# CTHT_0045060 (Small ribosomal subunit protein mS35 mitochondrial conserved domain-containing protein), Chaetomium thermophilum

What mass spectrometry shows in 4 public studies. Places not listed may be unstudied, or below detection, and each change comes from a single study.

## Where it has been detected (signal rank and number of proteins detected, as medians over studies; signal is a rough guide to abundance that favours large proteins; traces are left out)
• mycelium — no. 1600 of 3700 (1 study)
• cultured cells — no. 2100 of 5000 (1 study)

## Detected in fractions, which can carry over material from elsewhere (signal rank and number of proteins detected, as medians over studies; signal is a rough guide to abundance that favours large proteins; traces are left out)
• cultured cells, high-molecular-weight SEC fractions — no. 570 of 3000 (1 study)

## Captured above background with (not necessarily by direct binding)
• IgG-Sepharose TAP pull-outs from mycelium of Chaetomium thermophilum; Naa15 pull-down vs untagged wild-type control: 2.4× (n=3)